**Large ribosomal subunit protein uL30 (rpmD), Zymomonas mobilis**

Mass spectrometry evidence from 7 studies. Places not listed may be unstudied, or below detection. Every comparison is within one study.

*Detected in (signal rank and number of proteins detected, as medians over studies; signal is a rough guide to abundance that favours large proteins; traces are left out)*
• cultured cells; rank 370 of 1500 (7 studies, 140 to 820)

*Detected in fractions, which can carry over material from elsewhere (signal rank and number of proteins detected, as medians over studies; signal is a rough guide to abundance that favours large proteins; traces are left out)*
• cultured cells, culture medium; rank 290 of 1200 (1 study)

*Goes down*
• cellobiose-adapted growth vs glucose growth, in cell pellets of Zymomonas mobilis ZM4 expressing Caulobacter crescentus glycosyl hydrolase GH3: 7.3-fold (n=3)
• sucrose-adapted growth vs glucose growth, in cell pellets of Zymomonas mobilis ZM4 expressing Caulobacter crescentus glycosyl hydrolase GH3: 1.8-fold (n=3)
• aerobic vs anaerobic growth, rich medium, growth phase, in Zymomonas mobilis ZM4 cells grown in rich medium with glucose: 1.8-fold (n=3)
• aerobic vs anaerobic growth, rich medium, stationary phase, in Zymomonas mobilis ZM4 cells grown in rich medium with glucose: 1.7-fold (n=3)